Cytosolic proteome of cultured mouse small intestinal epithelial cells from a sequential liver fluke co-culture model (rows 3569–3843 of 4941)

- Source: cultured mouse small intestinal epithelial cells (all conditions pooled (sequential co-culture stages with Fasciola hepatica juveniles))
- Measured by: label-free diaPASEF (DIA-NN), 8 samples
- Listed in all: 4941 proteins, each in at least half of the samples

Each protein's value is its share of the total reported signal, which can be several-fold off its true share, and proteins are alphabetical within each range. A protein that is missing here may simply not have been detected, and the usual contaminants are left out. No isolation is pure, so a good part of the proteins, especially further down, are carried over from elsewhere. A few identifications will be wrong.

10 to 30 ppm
Symbol	Description
9930111J21Rik2	RIKEN cDNA 9930111J21 gene 2
Abcb7	Iron-sulfur clusters transporter ABCB7, mitochondrial
Actr1b	Beta-centractin
Acvrl1	Activin receptor type-1-like
Adcy4	Adenylate cyclase type 4
Adgrl2	Adhesion G protein-coupled receptor L2
Agfg2	Arf-GAP domain and FG repeat-containing protein 2
Aim2	Interferon-inducible protein AIM2
Akap9	A-kinase anchor protein 9
Aldh3a2	Aldehyde dehydrogenase family 3 member A2
Aldh3b1	Aldehyde dehydrogenase family 3 member B1
Anapc7	Anaphase-promoting complex subunit 7
Ankzf1	tRNA endonuclease ANKZF1
Arhgap35	Rho GTPase-activating protein 35
Arl6	ADP-ribosylation factor-like protein 6
Armh3	Armadillo-like helical domain-containing protein 3
Asph	Aspartyl/asparaginyl beta-hydroxylase
Ate1	Arginyl-tRNA--protein transferase 1
Atpaf1	ATP synthase mitochondrial F1 complex assembly factor 1
Atxn3	Ataxin-3
B4galt1	Beta-1,4-galactosyltransferase 1
Bmp2k	BMP-2-inducible protein kinase
Brat1	Integrator complex assembly factor BRAT1
Btaf1	B-TFIID TATA-box binding protein associated factor 1
Caskin2	Caskin-2
Cc2d1a	Coiled-coil and C2 domain-containing protein 1A
Ccdc102a	Coiled-coil domain-containing protein 102A
Ccdc47	PAT complex subunit CCDC47
Ccdc85c	Coiled-coil domain-containing protein 85C
Cd109	CD109 antigen
Cdc42bpa	Serine/threonine-protein kinase MRCK alpha
Cdkn2b	Cyclin-dependent kinase 4 inhibitor B
Cebpz	CCAAT/enhancer-binding protein zeta
Ces2g	Carboxylic ester hydrolase
Chaf1b	Chromatin assembly factor 1 subunit B
Cic	Protein capicua homolog
Clybl	Citramalyl-CoA lyase, mitochondrial
Cmss1	Protein CMSS1
Cnot6l	CCR4-NOT transcription complex subunit 6-like
Cnot8	CCR4-NOT transcription complex subunit 8
Commd4	COMM domain-containing protein 4
Crnkl1	Crooked neck-like protein 1
Csrp2	Cysteine and glycine-rich protein 2
Ctdspl2	CTD small phosphatase-like protein 2
Ctu2	Cytoplasmic tRNA 2-thiolation protein 2
Cyp20a1	Cytochrome P450 20A1
Cyria	CYFIP-related Rac1 interactor A
Daam1	Disheveled-associated activator of morphogenesis 1
Dab2ip	Disabled homolog 2-interacting protein
Dcaf13	DDB1- and CUL4-associated factor 13
Dcakd	Dephospho-CoA kinase domain-containing protein
Derl1	Derlin-1
Dhodh	Dihydroorotate dehydrogenase (quinone), mitochondrial
Dhps	Deoxyhypusine synthase
Dhx8	ATP-dependent RNA helicase DHX8
Dnajc9	DnaJ homolog subfamily C member 9
Dock7	Dedicator of cytokinesis protein 7
Dock8	Dedicator of cytokinesis protein 8
Dock9	Dedicator of cytokinesis protein 9
Dus2	tRNA-dihydrouridine(20) synthase [NAD(P)+]-like
Dym	Dymeclin
Ece1	Endothelin-converting enzyme 1
Eci2	Enoyl-CoA delta isomerase 2
Eif2ak4	eIF-2-alpha kinase GCN2
Elp6	Elongator complex protein 6
Emg1	Ribosomal RNA small subunit methyltransferase NEP1
Eno3	Beta-enolase
Eppk1	Epiplakin
Ergic3	Endoplasmic reticulum-Golgi intermediate compartment protein 3
Exoc3l2	Exocyst complex component 3-like 2
Fahd1	Oxaloacetate tautomerase FAHD1, mitochondrial
Faim	Fas apoptotic inhibitory molecule 1
Fam120b	Constitutive coactivator of peroxisome proliferator-activated receptor gamma
Fam98c	Family with sequence similarity 98, member C
Fanci	Fanconi anemia group I protein homolog
Far1	Fatty acyl-CoA reductase 1
Fbxo3	F-box only protein 3
Fbxo7	F-box only protein 7
Flrt2	Leucine-rich repeat transmembrane protein FLRT2
Flrt3	Leucine-rich repeat transmembrane protein FLRT3
Fmnl3	Formin-like protein 3
Fnbp1l	Formin-binding protein 1-like
Fntb	Protein farnesyltransferase subunit beta
Fosl2	Fos-related antigen 2
Frmd6	FERM domain-containing protein 6
Frmd8	FERM domain-containing protein 8
Fst	Follistatin
Fundc2	FUN14 domain-containing protein 2
Gatad2b	Transcriptional repressor p66-beta
Gchfr	GTP cyclohydrolase 1 feedback regulatory protein
Gna13	Guanine nucleotide-binding protein subunit alpha-13
Gng2	Guanine nucleotide-binding protein G(I)/G(S)/G(O) subunit gamma-2
Gpatch11	G patch domain-containing protein 11
Gpatch8	G patch domain-containing protein 8
Gtf3c5	General transcription factor 3C polypeptide 5
Gvin1	Interferon-induced very large GTPase 1
H2-D1	H-2 class I histocompatibility antigen, D-B alpha chain
Hal	Histidine ammonia-lyase
Hdac6	Protein deacetylase HDAC6
Helb	DNA helicase B
Helz	Probable helicase with zinc finger domain
Hip1r	Huntingtin-interacting protein 1-related protein
Hmgcl	Hydroxymethylglutaryl-CoA lyase, mitochondrial
Hpf1	Histone PARylation factor 1
Hsd17b11	Estradiol 17-beta-dehydrogenase 11
Ifi204	Interferon-activable protein 204
Ifi35	Interferon-induced 35 kDa protein homolog
Ints1	Integrator complex subunit 1
IntS13	Integrator complex subunit 13
Ints4	Integrator complex subunit 4
Ints8	Integrator complex subunit 8
Ints9	Integrator complex subunit 9
Itsn1	Intersectin-1
Kctd12b	Potassium channel tetramerisation domain containing 12b
Kifc1	Kinesin-like protein KIFC1
Klhl11	Kelch-like protein 11
Kti12	Protein KTI12 homolog
Lpcat3	Lysophospholipid acyltransferase 5
Lrba	Lipopolysaccharide-responsive and beige-like anchor protein
Lrig1	Leucine-rich repeats and immunoglobulin-like domains protein 1
Lrp1	Prolow-density lipoprotein receptor-related protein 1
Lsp1	Lymphocyte-specific protein 1
Ltv1	Protein LTV1 homolog
Lyar	Cell growth-regulating nucleolar protein
Map3k4	Mitogen-activated protein kinase kinase kinase 4
Mccc2	Methylcrotonoyl-CoA carboxylase beta chain, mitochondrial
Mcts2/Mcts1	Malignant T-cell-amplified sequence 2
Mecr	Enoyl-[acyl-carrier-protein] reductase, mitochondrial
Med10	Mediator of RNA polymerase II transcription subunit 10
Mef2a	Myocyte-specific enhancer factor 2A
Mfsd10	Major facilitator superfamily domain-containing protein 10
Mia3	Transport and Golgi organization protein 1 homolog
Micu1	Calcium uptake protein 1, mitochondrial
Mlec	Malectin
Mlf2	Myeloid leukemia factor 2
Mnat1	CDK-activating kinase assembly factor MAT1
Mpc2	Mitochondrial pyruvate carrier 2
Mrps10	Small ribosomal subunit protein uS10m
Mrps22	Small ribosomal subunit protein mS22
Mrps23	Small ribosomal subunit protein mS23
Mrps25	Small ribosomal subunit protein mS25
Mrps27	Small ribosomal subunit protein mS27
Mrps6	Small ribosomal subunit protein bS6m
Mrps7	Small ribosomal subunit protein uS7m
Mrps9	Small ribosomal subunit protein uS9m
Msln	Mesothelin
Msra	Mitochondrial peptide methionine sulfoxide reductase
Mtmr10	Myotubularin-related protein 10
Mtmr12	Myotubularin-related protein 12
Mtmr9	Myotubularin-related protein 9
Mtor	Serine/threonine-protein kinase mTOR
Mtx1	Metaxin-1
Mycbp2	E3 ubiquitin-protein ligase MYCBP2
Myct1	Myc target protein 1
Myo9b	Unconventional myosin-IXb
Ncor2	Nuclear receptor corepressor 2
Ndufab1	Acyl carrier protein, mitochondrial
Ndufb5	NADH dehydrogenase [ubiquinone] 1 beta subcomplex subunit 5, mitochondrial
Nek6	Serine/threonine-protein kinase Nek6
Nfyb	Nuclear transcription factor Y subunit beta
Ngly1	Peptide-N(4)-(N-acetyl-beta-glucosaminyl)asparagine amidase
Niban1	Protein Niban 1
Nipsnap2	Protein NipSnap homolog 2
Nipsnap3b	Protein NipSnap homolog 3B
Nmd3	60S ribosomal export protein NMD3
Noc2l	Nucleolar complex protein 2 homolog
Nop9	Nucleolar protein 9
Nosip	Nitric oxide synthase-interacting protein
Nrp2	Neuropilin-2
Nt5c3a	Cytosolic 5'-nucleotidase 3A
Nup58	Nucleoporin p58/p45
Nvl	Nuclear valosin-containing protein-like
Ocrl	Inositol polyphosphate 5-phosphatase OCRL
Ogfod1	Prolyl 3-hydroxylase OGFOD1
Osbpl11	Oxysterol-binding protein-related protein 11
Paat	ATPase PAAT
Pacc1	Proton-activated chloride channel
Pam16	Mitochondrial import inner membrane translocase subunit TIM16
Pank4	4'-phosphopantetheine phosphatase
Paox	Peroxisomal N(1)-acetyl-spermine/spermidine oxidase
Pcbp3	Poly(rC)-binding protein 3
Pcyox1l	Prenylcysteine oxidase 1-like
Pex14	Peroxisomal membrane protein PEX14
Phip	PH-interacting protein
Phkb	Phosphorylase b kinase regulatory subunit beta
Pick1	PRKCA-binding protein
Plau	Urokinase-type plasminogen activator
Pls1	Plastin-1
Pmvk	Phosphomevalonate kinase
Pnisr	Arginine/serine-rich protein PNISR
Pof1b	Protein POF1B
Pole	DNA polymerase epsilon catalytic subunit A
Polr3d	DNA-directed RNA polymerase III subunit RPC4
Ppil2	RING-type E3 ubiquitin-protein ligase PPIL2
Ppox	Protoporphyrinogen oxidase
Ppp1r10	Serine/threonine-protein phosphatase 1 regulatory subunit 10
Ppp1r12c	Protein phosphatase 1 regulatory subunit 12C
Prkci	Protein kinase C iota type
Prune1	Exopolyphosphatase PRUNE1
Psmb9	Proteasome subunit beta type-9
R3hdm1	R3H domain containing 1
Rab12	Ras-related protein Rab-12
Rabgap1l	Rab GTPase-activating protein 1-like
Rala	Ras-related protein Ral-A
Ralgps2	Ras-specific guanine nucleotide-releasing factor RalGPS2
Rassf1	Ras association domain-containing protein 1
Rbm5	RNA-binding protein 5
Rbms1	RNA-binding motif, single-stranded-interacting protein 1
Rcor1	REST corepressor 1
Relch	RAB11-binding protein RELCH
Rin3	Ras and Rab interactor 3
Rmdn1	Regulator of microtubule dynamics protein 1
Rnf214	RING finger protein 214
Rpap1	RNA polymerase II-associated protein 1
Rprd2	Regulation of nuclear pre-mRNA domain-containing protein 2
Rrp1b	Ribosomal RNA processing protein 1 homolog B
Rsrc2	Arginine/serine-rich coiled-coil protein 2
Sap130	Histone deacetylase complex subunit SAP130
Scarf1	Scavenger receptor class F member 1
Sec63	Translocation protein SEC63 homolog
Secisbp2l	Selenocysteine insertion sequence-binding protein 2-like
Selenot	Thioredoxin reductase-like selenoprotein T
Sh2d3c	SH2 domain-containing protein 3C
Sirt2	NAD-dependent protein deacetylase sirtuin-2
Slc25a10	Mitochondrial dicarboxylate carrier
Slc27a4	Long-chain fatty acid transport protein 4
Slc7a6os	Probable RNA polymerase II nuclear localization protein SLC7A6OS
Smg8	Nonsense-mediated mRNA decay factor SMG8
Smpd2	Sphingomyelin phosphodiesterase 2
Spin1	Spindlin-1
Sra1	Steroid receptor RNA activator 1
Srp19	Signal recognition particle 19 kDa protein
Ss18	Protein SSXT
Stat2	Signal transducer and activator of transcription 2
Taok1	Serine/threonine-protein kinase TAO1
Tatdn1	Deoxyribonuclease TATDN1
Tbcel	Tubulin-specific chaperone cofactor E-like protein
Tbl3	Transducin beta-like protein 3
Tgfb1	Transforming growth factor beta-1 proprotein
Thoc5	THO complex subunit 5 homolog
Tk1	Thymidine kinase, cytosolic
Tm9sf1	Transmembrane 9 superfamily member 1
Tmem160	Transmembrane protein 160
Tmem176b	Transmembrane protein 176B
Tmf1	TATA element modulatory factor
Tnfrsf10b	Tumor necrosis factor receptor superfamily member 10B
Top3b	DNA topoisomerase 3-beta-1
Tra2a	Transformer-2 protein homolog alpha
Tradd	Tumor necrosis factor receptor type 1-associated DEATH domain protein
Traf2	TNF receptor-associated factor 2
Trim47	E3 ubiquitin-protein ligase TRIM47
Trio	Triple functional domain protein
Trip6	Thyroid receptor-interacting protein 6
Trmt61a	tRNA (adenine(58)-N(1))-methyltransferase catalytic subunit TRMT61A
Tspan14	Tetraspanin-14
Tstd3	Thiosulfate sulfurtransferase/rhodanese-like domain-containing protein 3
Ttc5	Tetratricopeptide repeat protein 5
Tut4	Terminal uridylyltransferase 4
Ube2e1	Ubiquitin-conjugating enzyme E2 E1
Ubr1	E3 ubiquitin-protein ligase UBR1
Uevld	Ubiquitin-conjugating enzyme E2 variant 3
Ugt1a7	UDP-glucuronosyltransferase 1A7
Usp28	Ubiquitin carboxyl-terminal hydrolase 28
Usp40	Ubiquitin carboxyl-terminal hydrolase 40
Utp18	U3 small nucleolar RNA-associated protein 18 homolog
Vps13a	Intermembrane lipid transfer protein VPS13A
Vps33b	Vacuolar protein sorting-associated protein 33B
Vps50	Syndetin
Wbp4	WW domain-binding protein 4
Wdr44	WD repeat-containing protein 44
Xab2	Pre-mRNA-splicing factor SYF1
Xdh	Xanthine dehydrogenase/oxidase
Ypel5	Protein yippee-like 5
Zfp36l2	mRNA decay activator protein ZFP36L2
Zzef1	Zinc finger ZZ-type and EF-hand domain-containing protein 1